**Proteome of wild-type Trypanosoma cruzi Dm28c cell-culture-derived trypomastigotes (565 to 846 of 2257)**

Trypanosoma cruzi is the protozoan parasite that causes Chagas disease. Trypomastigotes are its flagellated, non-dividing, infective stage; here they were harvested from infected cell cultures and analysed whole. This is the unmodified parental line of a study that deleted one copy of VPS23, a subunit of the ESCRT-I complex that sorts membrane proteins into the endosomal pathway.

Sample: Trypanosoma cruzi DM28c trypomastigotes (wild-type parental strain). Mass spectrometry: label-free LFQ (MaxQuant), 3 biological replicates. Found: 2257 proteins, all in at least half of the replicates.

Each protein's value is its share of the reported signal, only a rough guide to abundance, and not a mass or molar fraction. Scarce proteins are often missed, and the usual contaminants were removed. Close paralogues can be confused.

| symbol | protein | abundance (%) | detected in |
| --- | --- | --- | --- |
| C4B63_23g75 | enoyl-CoA hydratase, mitochondrial precursor | 0.03 | 3/3 |
| C4B63_13g295 | pumilio/PUF RNA binding protein 6 | 0.03 | 3/3 |
| C4B63_20g213 | enoyl-CoA hydratase/isomerase family protein | 0.03 | 3/3 |
| C4B63_297g9 | conserved hypothetical protein | 0.03 | 3/3 |
| C4B63_81g92 | phosphomannomutase | 0.03 | 3/3 |
| C4B63_6g279 | Coatomer subunit gamma | 0.03 | 3/3 |
| C4B63_4g350 | glycogen synthase kinase 3 | 0.03 | 3/3 |
| C4B63_22g59 | cytidine triphosphate synthase | 0.03 | 3/3 |
| C4B63_47g88 | proteasome regulatory non-ATPase subunit 11 | 0.03 | 3/3 |
| C4B63_21g35 | Ras-related protein RabX1 | 0.03 | 3/3 |
| C4B63_69g74 | cytochrome c oxidase subunit V | 0.03 | 3/3 |
| BCY84_03951 | unspecified product | 0.03 | 3/3 |
| C4B63_38g168 | adenylosuccinate lyase | 0.03 | 3/3 |
| C4B63_7g425 | cell differentiation protein | 0.03 | 3/3 |
| C4B63_6g258 | Vacuolar proton pump subunit B | 0.03 | 3/3 |
| BCY84_00932 | importin alpha | 0.03 | 3/3 |
| C4B63_29g3 | Phosphatidylinositol 4-phosphate 5-kinase | 0.03 | 3/3 |
| C4B63_212g10 | Putative ankyrin-containing lipoprotein Lxx09580 | 0.029 | 3/3 |
| C4B63_75g45 | COP-coated vesicle membrane protein gp25L precursor | 0.029 | 3/3 |
| C4B63_9g331 | transcription elongation factor s-II | 0.029 | 3/3 |
| BCY84_14395 | unspecified product | 0.029 | 3/3 |
| C4B63_19g169 | protein phosphatase | 0.029 | 3/3 |
| C4B63_4g429 | RNA-binding protein | 0.029 | 3/3 |
| C4B63_76g43 | proteasome regulatory ATPase subunit 1 | 0.029 | 3/3 |
| BCY84_06408 | dihydrolipoamide acetyltransferase precursor | 0.029 | 3/3 |
| BCY84_20345 | unspecified product | 0.029 | 3/3 |
| C4B63_4g269 | conserved hypothetical protein | 0.029 | 3/3 |
| BCY84_13615 | unspecified product | 0.029 | 3/3 |
| C4B63_47g115 | fatty acyl CoA synthetase | 0.029 | 3/3 |
| C4B63_70g63 | seryl-tRNA synthetase | 0.029 | 3/3 |
| C4B63_8g464 | protein kinase C substrate protein, heavy chain | 0.029 | 3/3 |
| C4B63_7g423 | proteasome beta 7 subunit | 0.029 | 3/3 |
| C4B63_95g12 | Dpy-30 motif containing protein | 0.028 | 3/3 |
| C4B63_6g586 | proteasome beta 6 subunit | 0.028 | 3/3 |
| BCY84_21625 | mitochondrial RNA binding complex 1 subunit | 0.028 | 3/3 |
| C4B63_18g156 | protein mkt1 | 0.028 | 3/3 |
| C4B63_52g143 | Bifunctional NAD(P)H-hydrate repair enzyme | 0.028 | 3/3 |
| BCY84_01173 | calmodulin | 0.028 | 3/3 |
| C4B63_47g73 | importin beta-1 subunit | 0.028 | 3/3 |
| C4B63_42g251 | conserved hypothetical protein | 0.028 | 3/3 |
| BCY84_18373 | unspecified product | 0.028 | 3/3 |
| C4B63_19g198 | ribokinase | 0.028 | 3/3 |
| C4B63_95g34 | mitochondrial processing peptidase alpha subunit | 0.028 | 3/3 |
| C4B63_55g66 | Fatty-acid amide hydrolase 2 | 0.028 | 3/3 |
| C4B63_55g174 | prohibitin 1 | 0.028 | 3/3 |
| C4B63_32g236 | transketolase | 0.028 | 3/3 |
| g16139.t1Retrotransposonhotspot(RHS)prot | g16139.t1Retrotransposon hot spot (RHS) protein_posiblePseudogene | 0.028 | 3/3 |
| C4B63_44g188 | Synaptotagmin-4 | 0.028 | 3/3 |
| C4B63_13g344 | conserved hypothetical protein | 0.028 | 3/3 |
| BCY84_10932 | unspecified product | 0.028 | 3/3 |
| C4B63_62g350c | 40S ribosomal protein S33 | 0.027 | 3/3 |
| C4B63_23g240 | Eukaryotic translation initiation factor 2 subunit alpha | 0.027 | 3/3 |
| C4B63_2g486 | Serine-threonine kinase receptor-associated protein | 0.027 | 3/3 |
| C4B63_26g202 | ribosomal protein S6 | 0.027 | 3/3 |
| C4B63_46g30 | Ran-binding protein 1 | 0.027 | 3/3 |
| C4B63_12g334 | cytochrome oxidase subunit VII | 0.027 | 3/3 |
| C4B63_61g72 | conserved hypothetical protein | 0.027 | 3/3 |
| C4B63_28g54 | Dynein intermediate chain 1, axonemal | 0.027 | 3/3 |
| C4B63_42g63 | adenosine kinase | 0.027 | 3/3 |
| C4B63_69g57 | UMP-CMP kinase, mitochondrial | 0.027 | 3/3 |
| C4B63_16g331 | ubiquitin-activating enzyme E1 | 0.027 | 3/3 |
| C4B63_250g10 | retrotransposon hot spot (RHS) protein | 0.027 | 3/3 |
| BCY84_00912 | p22 protein precursor | 0.027 | 3/3 |
| C4B63_49g116 | conserved hypothetical protein | 0.027 | 3/3 |
| BCY84_09846 | trans-sialidase | 0.027 | 3/3 |
| C4B63_13g117 | conserved hypothetical protein | 0.027 | 3/3 |
| C4B63_85g60 | tricarboxylate carrier | 0.027 | 3/3 |
| C4B63_63g100 | conserved hypothetical protein | 0.027 | 3/3 |
| C4B63_47g111 | delta-1-pyrroline-5-carboxylate dehydrogenase | 0.027 | 3/3 |
| C4B63_19g231 | radial spoke protein 3 | 0.027 | 3/3 |
| C4B63_42g248 | alkyl-dihydroxyacetone phosphate synthase | 0.026 | 3/3 |
| C4B63_46g91 | leucyl-tRNA synthetase | 0.026 | 3/3 |
| C4B63_4g92 | 19S proteasome non-atpase subunit 8 | 0.026 | 3/3 |
| C4B63_32g268 | lysophospholipase | 0.026 | 3/3 |
| C4B63_43g127 | vacuolar ATP synthase | 0.026 | 3/3 |
| C4B63_4g231 | conserved hypothetical protein | 0.026 | 3/3 |
| C4B63_48g641c | 60S ribosomal protein L37a | 0.026 | 3/3 |
| g13788.t1Carnitine/cholineacetyltransfer | g13788.t1Carnitine/choline acetyltransferase | 0.026 | 3/3 |
| C4B63_3g4692c | ubiquitin-conjugating enzyme E2 | 0.026 | 3/3 |
| C4B63_35g189 | eukaryotic translation initiation factor 1A | 0.026 | 3/3 |
| C4B63_60g118 | succinate dehydrogenase subunit | 0.026 | 3/3 |
| C4B63_76g132 | 50S ribosomal protein L22 | 0.026 | 2/3 |
| C4B63_7g87 | Alpha,alpha-trehalose phosphorylase | 0.026 | 3/3 |
| BCY84_01141 | RNA-binding protein 42 | 0.026 | 3/3 |
| C4B63_8g188 | small GTP-binding protein Rab32 | 0.026 | 3/3 |
| C4B63_76g37 | proteasome regulatory ATPase subunit 5 | 0.026 | 3/3 |
| C4B63_14g68 | paraflagellar rod component | 0.026 | 3/3 |
| C4B63_21g42 | PAB1-binding protein | 0.026 | 3/3 |
| C4B63_29g195 | surface protease GP63 | 0.026 | 3/3 |
| C4B63_4g368 | serine/threonine protein phosphatase type 5 | 0.026 | 3/3 |
| C4B63_55g56 | conserved hypothetical protein | 0.025 | 3/3 |
| C4B63_57g96 | bromodomain protein | 0.025 | 3/3 |
| C4B63_2g692 | proteasome beta-1 subunit | 0.025 | 3/3 |
| BCY84_18783 | unspecified product | 0.025 | 2/3 |
| C4B63_4g226 | UTP-glucose-1-phosphate uridylyltransferase 2 | 0.025 | 3/3 |
| C4B63_48g131 | proteasome subunit beta type-5 | 0.025 | 3/3 |
| C4B63_19g275 | 2-oxoglutarate dehydrogenase subunit | 0.025 | 3/3 |
| C4B63_2g161 | Ras-related protein Rab4 | 0.025 | 3/3 |
| C4B63_8g559 | Adenine phosphoribosyltransferase | 0.025 | 3/3 |
| C4B63_11g474 | Parkin coregulated gene protein homolog (PACRGA) | 0.025 | 3/3 |
| C4B63_13g138 | proteasome subunit beta type-2 | 0.025 | 3/3 |
| C4B63_54g5 | TFIIF-stimulated CTD phosphatase | 0.025 | 3/3 |
| C4B63_28g113 | dynein arm light chain | 0.025 | 3/3 |
| C4B63_9g392 | conserved hypothetical protein | 0.025 | 3/3 |
| C4B63_17g216 | DnaJ homolog | 0.024 | 3/3 |
| C4B63_23g74 | protein kinase | 0.024 | 2/3 |
| BCY84_18914 | C2 domain containing protein | 0.024 | 3/3 |
| BCY84_20329 | threonine synthase | 0.024 | 3/3 |
| BCY84_18159 | mucin-associated surface protein | 0.024 | 3/3 |
| C4B63_17g193 | Ras-related protein RAB2B | 0.024 | 3/3 |
| C4B63_55g88 | coatomer delta subunit | 0.024 | 3/3 |
| BCY84_00846 | aspartyl-tRNA synthetase | 0.024 | 3/3 |
| BCY84_20964 | trans-sialidase | 0.024 | 3/3 |
| C4B63_34g372 | cytochrome b-domain protein | 0.024 | 3/3 |
| C4B63_14g3 | hexose transporter | 0.024 | 3/3 |
| C4B63_7g103 | conserved hypothetical protein | 0.024 | 3/3 |
| C4B63_21g104 | Flagellum adhesion protein 1 | 0.024 | 3/3 |
| BCY84_02086 | nucleolar RNA binding protein | 0.024 | 3/3 |
| C4B63_2g1604c | 60S ribosomal protein L37 | 0.024 | 3/3 |
| BCY84_15321 | unspecified product | 0.024 | 3/3 |
| BCY84_14123 | unspecified product | 0.024 | 3/3 |
| C4B63_12g234 | protein transport protein Sec31 | 0.024 | 3/3 |
| BCY84_09791 | metacaspase CD, family | 0.023 | 3/3 |
| C4B63_45g133 | splicing factor TSR1 | 0.023 | 3/3 |
| C4B63_30g231 | dihydrofolate reductase-thymidylate synthase | 0.023 | 3/3 |
| BCY84_12662 | ATP-dependent DEAD/H RNA helicase | 0.023 | 3/3 |
| C4B63_11g305c | conserved hypothetical protein | 0.023 | 3/3 |
| C4B63_84g74 | paraflagellar rod protein | 0.023 | 3/3 |
| BCY84_14046 | unspecified product | 0.023 | 2/3 |
| C4B63_26g274 | calmodulin | 0.023 | 3/3 |
| C4B63_54g906c | conserved hypothetical protein | 0.023 | 3/3 |
| C4B63_2g687 | conserved hypothetical protein | 0.023 | 3/3 |
| C4B63_15g19 | NADH-dependent fumarate reductase | 0.023 | 2/3 |
| C4B63_13g148 | dolicholphosphate-mannose synthase | 0.023 | 3/3 |
| C4B63_32g244 | STOP axonemal protein | 0.023 | 3/3 |
| C4B63_114g29 | translocon-associated protein (TRAP) alpha subunit | 0.023 | 3/3 |
| C4B63_44g252 | ubiquitin carboxyl-terminal hydrolase | 0.023 | 3/3 |
| C4B63_7g430 | 1,2-Dihydroxy-3-keto-5-methylthiopentene dioxygenase | 0.023 | 3/3 |
| C4B63_79g36 | CCR4-NOT transcription complex subunit 1 | 0.023 | 3/3 |
| BCY84_15074 | unspecified product | 0.023 | 3/3 |
| C4B63_40g18 | 2-oxoglutarate dehydrogenase E1 component | 0.023 | 3/3 |
| C4B63_255g24 | conserved hypothetical protein | 0.023 | 3/3 |
| BCY84_01546 | unspecified product | 0.023 | 3/3 |
| C4B63_11g25 | conserved hypothetical protein | 0.023 | 3/3 |
| C4B63_51g451c | 40S ribosomal protein S12 | 0.023 | 3/3 |
| C4B63_351g20c | calpain-like cysteine peptidase | 0.023 | 3/3 |
| C4B63_17g25 | profilin | 0.023 | 3/3 |
| C4B63_54g176 | prohibitin | 0.023 | 3/3 |
| C4B63_10g437 | U-box domain protein | 0.023 | 3/3 |
| BCY84_18684 | unspecified product | 0.022 | 3/3 |
| C4B63_80g34 | proteasome regulatory non-ATPase subunit 7 | 0.022 | 3/3 |
| BCY84_20318 | unspecified product | 0.022 | 3/3 |
| C4B63_4g77 | conserved hypothetical protein | 0.022 | 3/3 |
| BCY84_11212 | NADH dehydrogenase | 0.022 | 3/3 |
| C4B63_21g44 | conserved hypothetical protein | 0.022 | 3/3 |
| C4B63_34g114 | ATP-dependent Clp protease subunit, heat shock protein 78 | 0.022 | 3/3 |
| C4B63_25g112 | kinesin | 0.022 | 3/3 |
| BCY84_11798 | biotin/lipoate protein ligase | 0.022 | 3/3 |
| C4B63_113g39 | MRB1-associated protein | 0.022 | 3/3 |
| C4B63_45g239 | lysyl-tRNA synthetase | 0.022 | 3/3 |
| C4B63_32g1409c | cysteine peptidase inhibitor (Chagasin) | 0.022 | 3/3 |
| C4B63_12g289 | cAMP response protein | 0.022 | 3/3 |
| C4B63_7g302 | aldose 1-epimerase-like protein | 0.022 | 3/3 |
| C4B63_42g82 | RNA-binding protein | 0.022 | 3/3 |
| C4B63_4g320 | conserved hypothetical protein | 0.022 | 3/3 |
| BCY84_18160 | beta prime cop protein | 0.022 | 3/3 |
| BCY84_00998 | unspecified product | 0.022 | 3/3 |
| C4B63_19g205 | glycosomal transporter (GAT3) | 0.022 | 3/3 |
| BCY84_11354 | glucose transporter,hexose transporter | 0.022 | 3/3 |
| C4B63_7g81 | twinfilin | 0.022 | 3/3 |
| g4419.t1glutamine--tRNAligase | g4419.t1glutamine--tRNA ligase | 0.022 | 3/3 |
| C4B63_2g311 | conserved hypothetical protein | 0.022 | 3/3 |
| C4B63_33g10 | EEF1A lysine methyltransferase 4 | 0.022 | 3/3 |
| C4B63_79g54 | hypoxanthine-guanine phosphoribosyltransferase | 0.022 | 3/3 |
| C4B63_57g72 | conserved hypothetical protein | 0.022 | 3/3 |
| C4B63_42g245 | Protein YIPF1 homolog | 0.022 | 3/3 |
| C4B63_25g305 | conserved hypothetical protein | 0.022 | 3/3 |
| BCY84_05060 | unspecified product | 0.022 | 3/3 |
| BCY84_03132 | unspecified product | 0.022 | 3/3 |
| C4B63_119g39 | retrotransposon hot spot (RHS) protein | 0.022 | 3/3 |
| C4B63_6g227 | Eukaryotic translation initiation factor 3 subunit E | 0.022 | 3/3 |
| BCY84_11802 | unspecified product | 0.021 | 3/3 |
| BCY84_18336 | phosphomannose isomerase | 0.021 | 3/3 |
| BCY84_03363 | serine/threonine-protein phosphatase PP1 alpha | 0.021 | 3/3 |
| C4B63_43g202 | hook complex protein, conserved | 0.021 | 3/3 |
| C4B63_19g141 | electron transfer flavoprotein | 0.021 | 3/3 |
| C4B63_30g290 | mercaptopyruvate sulfurtransferase | 0.021 | 3/3 |
| C4B63_22g173 | coatomer beta subunit | 0.021 | 3/3 |
| C4B63_42g100 | calcium-binding protein | 0.021 | 3/3 |
| C4B63_30g237 | acyl-CoA dehydrogenase | 0.021 | 3/3 |
| C4B63_8g46 | conserved hypothetical protein | 0.021 | 3/3 |
| C4B63_20g19 | Nucleoporin | 0.021 | 3/3 |
| C4B63_9g321 | guide RNA associated protein, GAP1 | 0.021 | 3/3 |
| C4B63_9g244 | Protein unc-119 homolog B | 0.021 | 3/3 |
| C4B63_13g189 | ubiquitin-like protein | 0.021 | 3/3 |
| C4B63_6g117 | conserved hypothetical protein | 0.021 | 3/3 |
| BCY84_14764 | unspecified product | 0.021 | 3/3 |
| C4B63_42g78 | conserved hypothetical protein | 0.021 | 3/3 |
| BCY84_13033 | unspecified product | 0.021 | 3/3 |
| C4B63_51g112 | conserved hypothetical protein | 0.021 | 3/3 |
| BCY84_17663 | NADH-cytochrome b5 reductase | 0.021 | 3/3 |
| C4B63_24g1533c | conserved hypothetical protein | 0.021 | 3/3 |
| C4B63_9g2133c | 60S ribosomal protein L44 | 0.021 | 3/3 |
| C4B63_61g107 | conserved hypothetical protein | 0.021 | 3/3 |
| C4B63_78g20 | nucleolar RNA-binding protein | 0.021 | 3/3 |
| C4B63_13g258 | Protein MEMO1 | 0.021 | 3/3 |
| C4B63_2g746 | dihydroxyacetone kinase 1-like | 0.021 | 3/3 |
| C4B63_7g266 | conserved hypothetical protein | 0.02 | 3/3 |
| BCY84_02921 | paraflagellar rod protein | 0.02 | 3/3 |
| C4B63_72g102 | adenosine monophosphate deaminase | 0.02 | 3/3 |
| C4B63_2g36 | conserved hypothetical protein | 0.02 | 3/3 |
| C4B63_43g134 | cytochrome c oxidase subunit VI | 0.02 | 3/3 |
| C4B63_5g417 | eukaryotic translation initiation factor 2 subunit | 0.02 | 3/3 |
| C4B63_63g91 | GTPase activating protein | 0.02 | 3/3 |
| BCY84_00561 | unspecified product | 0.02 | 3/3 |
| BCY84_17435 | pyrroline-5-carboxylate reductase (P5CR) | 0.02 | 3/3 |
| C4B63_69g26 | endo-beta-N-acetylglucosaminidase | 0.02 | 3/3 |
| BCY84_13716 | lectin (AG38) | 0.02 | 3/3 |
| C4B63_39g329 | glycyl-tRNA synthetase | 0.02 | 3/3 |
| C4B63_34g375 | Soluble NSF attachment protein, SNAP (paraflagelar rod component) | 0.02 | 3/3 |
| C4B63_83g29 | ATP-dependent protease ATPase subunit HslU1 | 0.02 | 3/3 |
| C4B63_23g242 | radial spoke protein RSP10 | 0.02 | 3/3 |
| BCY84_01092 | small glutamine-rich tetratricopeptide repeat | 0.02 | 3/3 |
| C4B63_51g174 | Flagellar radial spoke protein 4/6 | 0.02 | 3/3 |
| C4B63_30g267 | conserved hypothetical protein | 0.02 | 3/3 |
| C4B63_72g542c | RNA-binding protein | 0.02 | 3/3 |
| C4B63_43g197 | conserved hypothetical protein | 0.02 | 3/3 |
| C4B63_34g324 | Trypomastigote, Alanine, Serine and Valine rich protein (TASV), subfamily C | 0.02 | 3/3 |
| C4B63_2g1634c | conserved hypothetical protein | 0.02 | 3/3 |
| C4B63_6g139 | NADPH--cytochrome P450 reductase | 0.019 | 3/3 |
| C4B63_21g106 | FLA1-binding protein | 0.019 | 3/3 |
| BCY84_01521 | unspecified product | 0.019 | 3/3 |
| g8994.t1Trans-sialidase |  | 0.019 | 3/3 |
| C4B63_81g42 | transmembrane emp24 domain-containing protein | 0.019 | 3/3 |
| BCY84_11300 | CCR4-NOT transcription complex subunit 10 | 0.019 | 3/3 |
| C4B63_26g201 | cAMP specific phosphodiesterase | 0.019 | 3/3 |
| C4B63_335g5 | conserved hypothetical protein | 0.019 | 3/3 |
| BCY84_07427 | variant-surface-glycoprotein phospholipase | 0.019 | 3/3 |
| C4B63_439g9 | CCR4-NOT transcription complex subunit 2 | 0.019 | 3/3 |
| C4B63_7g421 | coatomer alpha subunit | 0.019 | 3/3 |
| C4B63_112g19 | proteasome beta 3 subunit | 0.019 | 3/3 |
| C4B63_6g396 | X-pro, dipeptidyl-peptidase,serine peptidase, Clan SC, family S15 | 0.019 | 3/3 |
| C4B63_2g380 | phosphoribosylpyrophosphate synthetase | 0.019 | 3/3 |
| C4B63_12g309 | protein transport protein Sec24C | 0.019 | 3/3 |
| C4B63_17g179 | Importin subunit beta-3 | 0.019 | 3/3 |
| C4B63_17g111 | proteasome regulatory non-ATP-ase subunit | 0.019 | 3/3 |
| C4B63_31g115 | eukaryotic translation initiation factor 2 beta subunit | 0.019 | 3/3 |
| C4B63_2g784 | glycerol kinase, glycosomal | 0.019 | 3/3 |
| g17635.t1Uncharacterizedprotein | g17635.t1Uncharacterized protein | 0.019 | 3/3 |
| C4B63_76g32 | guide RNA associated protein, GAP2 | 0.019 | 3/3 |
| C4B63_58g142 | dihydrolipoamide acetyltransferase precursor(fragment) | 0.019 | 3/3 |
| C4B63_40g127 | conserved hypothetical protein | 0.019 | 3/3 |
| C4B63_18g217 | homoserine kinase | 0.019 | 3/3 |
| C4B63_4g383 | mevalonate-diphosphate decarboxylase | 0.019 | 3/3 |
| C4B63_40g125 | kinesin-C | 0.019 | 3/3 |
| C4B63_47g109 | U2 splicing auxiliary factor | 0.019 | 3/3 |
| C4B63_9g247 | small nuclear ribonucleoprotein protein | 0.019 | 3/3 |
| C4B63_351g6 | conserved hypothetical protein | 0.019 | 3/3 |
| C4B63_18g212 | valyl-tRNA synthetase | 0.019 | 3/3 |
| C4B63_275g17 | UPF0160 protein C27H6.8 | 0.019 | 3/3 |
| C4B63_9g516 | heat shock protein Hsp20 | 0.019 | 3/3 |
| C4B63_26g29 | trans-sialidase, Group I | 0.019 | 3/3 |
| C4B63_14g96 | isoleucil-tRNA synthetase | 0.019 | 3/3 |
| C4B63_49g135 | protein kinase | 0.019 | 3/3 |
| C4B63_9g319 | heterogeneous nuclear ribonucleoprotein H/F | 0.019 | 3/3 |
| C4B63_42g217 | protein phosphatase | 0.019 | 3/3 |
| C4B63_38g98 | ubiquitin-conjugating enzyme E2 | 0.019 | 3/3 |
| C4B63_60g116 | aspartate carbamoyltransferase | 0.018 | 3/3 |
| C4B63_97g36 | P-type H+-ATPase | 0.018 | 3/3 |
| C4B63_31g173 | conserved hypothetical protein | 0.018 | 3/3 |
| C4B63_4g356 | RNA-binding protein 29 | 0.018 | 3/3 |
| C4B63_18g204 | 3-hydroxy-3-methylglutaryl-CoA reductase | 0.018 | 3/3 |
| C4B63_313g15 | amino acid transporter | 0.018 | 3/3 |
| C4B63_41g229 | Flagellum attachment zone protein 2 | 0.018 | 3/3 |
| C4B63_13g323 | mitogen activated protein kinase | 0.018 | 3/3 |
| C4B63_10g424 | conserved hypothetical protein | 0.018 | 3/3 |
| C4B63_60g81 | orotidine-5-phosphate decarboxylase/orotate phosphoribosyltransferase | 0.018 | 3/3 |
| BCY84_07801 | unspecified product | 0.018 | 3/3 |
| BCY84_11046 | protein tyrosine phosphatase | 0.018 | 3/3 |
| C4B63_9g1798c | conserved hypothetical protein | 0.018 | 3/3 |
| C4B63_83g85 | lysosomal/endosomal membrane protein p67(fragment) | 0.018 | 3/3 |
| C4B63_68g121 | trans-sialidase, Group II | 0.018 | 3/3 |